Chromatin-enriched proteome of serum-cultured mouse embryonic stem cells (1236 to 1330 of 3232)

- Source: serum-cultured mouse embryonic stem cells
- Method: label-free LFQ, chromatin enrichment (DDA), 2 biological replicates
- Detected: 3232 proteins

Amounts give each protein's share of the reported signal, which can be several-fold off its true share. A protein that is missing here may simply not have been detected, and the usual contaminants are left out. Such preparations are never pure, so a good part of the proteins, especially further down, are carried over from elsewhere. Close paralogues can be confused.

gene name	amount (ppm)	detected in	annotated in
Ckap4	75	2/2	endoplasmic reticulum and cell membrane
Phax	75	2/2	nucleus and nucleoplasm
Casp3	75	2/2	cytoplasm
Rngtt	75	2/2	nucleus
Cdc16	75	2/2	
Ipo9	74	2/2	cytoplasm and nucleus
Hltf	74	2/2	cytoplasm and nucleus
Eif3e	74	2/2	cytoplasm and nucleus
Pabpc1	74	2/2	cytoplasm and stress granule
Zfp808	74	2/2	
Bclaf3	74	2/2	mitochondrion
Zfp217	73	2/2	
Rad23b	73	2/2	nucleus and cytoplasm
Tle4	73	2/2	nucleus
Mcm10	73	2/2	nucleus
Gabpa	73	2/2	nucleus
Exosc3	72	2/2	cytoplasm and nucleus
Sirt1	72	2/2	nucleus and pml body
Dppa5a/Dppa5b	72	2/2	cytoplasm
Ncapd3	72	2/2	nucleus
Hmgn2	72	2/2	nucleus and cytoplasm
Znhit6	72	2/2	
Mis18bp1	72	2/2	nucleus and chromosome
Acp1	72	2/2	cytoplasm
Gle1	72	2/2	nucleus and cytoplasm
Dtymk	71	2/2	
Rpl26	71	2/2	cytoplasm
Cul5	71	2/2	nucleus
Ccnb1	71	2/2	cytoplasm and nucleus
Znf318	71	2/2	nucleus
Drosha	71	2/2	nucleus and nucleolus
Nelfb	71	2/2	nucleus
Bend3	71	2/2	nucleus and nucleolus
Baz1a	71	2/2	nucleus
Rpl13a	70	2/2	cytoplasm
Luzp1	70	2/2	cytoplasm and cytoskeleton
Eif3l	70	2/2	cytoplasm
Cxxc1	70	2/2	nucleus
Nsrp1	70	2/2	nucleus
Dcaf1	70	2/2	cytoplasm and nucleus
Tox4	70	2/2	nucleus and chromosome
Pias4	70	2/2	nucleus and pml body
Brd8	70	2/2	nucleus
Syf2	69	2/2	nucleus
Cecr2	69	2/2	nucleus
Ints6	69	2/2	nucleus and chromosome
Ube2c	69	2/2	
Ap2b1	69	2/2	cell membrane and membrane
Bzw2	69	2/2	cytoplasm
Gtf3c5	69	2/2	nucleus
Tecr	69	2/2	endoplasmic reticulum
Zfp936	69	2/2	
Ppa1	69	2/2	cytoplasm
Znf609	68	2/2	nucleus
Fam32a	68	2/2	nucleus
Lancl1	68	2/2	cytoplasm and cell membrane
Fbxl19	68	2/2	
Lemd3	68	2/2	nucleus
Ubr7	68	2/2	
Ranbp1	68	2/2	
Ccnh	67	2/2	nucleus
Eloa	67	2/2	nucleus
Smarcd2	67	2/2	nucleus
Wac	67	2/2	nucleus
Jpt2	67	2/2	cytoplasm and nucleus
Znf296	66	2/2	nucleus
Rrp36	66	2/2	nucleus and nucleolus
Atad2b	66	2/2	
Vasp	66	2/2	cytoplasm and cytoskeleton
Anxa7	66	2/2	
Brd1	66	2/2	nucleus and chromosome
Nhp2	66	1/2	nucleus and nucleolus
Brd7	66	2/2	nucleus and chromosome
Daxx	65	2/2	cytoplasm and nucleus
Ptbp2	65	2/2	nucleus
Actr8	65	2/2	nucleus and chromosome
Dmap1	65	2/2	nucleus and cytoplasm
Terf2ip	65	2/2	nucleus and cytoplasm
Cdc23	65	2/2	
Sun2	65	2/2	nucleus and endosome membrane
Umps	65	2/2	
Spin1	64	2/2	nucleus and cytoplasm
Psmd12	64	2/2	
Cmtr1	64	2/2	nucleus
Ppp2ca	64	2/2	cytoplasm and nucleus
Atr	64	2/2	
Snip1	64	2/2	nucleus
Gtf3c2	64	2/2	nucleus
Seh1l	64	2/2	chromosome and centromere
Ppp4r2	64	2/2	cytoplasm and cytoskeleton
Cops2	63	2/2	cytoplasm and nucleus
Ints11	63	2/2	nucleus and cytoplasm
Fkbp1a	63	2/2	cytoplasm and cytosol
Chtf18	63	2/2	nucleus
Prep	63	2/2	cytoplasm